**hrsp12 (heat-responsive protein 12), Danio rerio [ENSDARP00000052096]**

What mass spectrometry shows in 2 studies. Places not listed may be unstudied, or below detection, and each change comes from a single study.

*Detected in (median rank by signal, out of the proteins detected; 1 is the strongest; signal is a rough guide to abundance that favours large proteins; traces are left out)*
- larval trunk	no. 880 of 5700 (1 study)
- atrium	no. 1400 of 5300 (1 study)
- ventricle	no. 1800 of 5000 (1 study)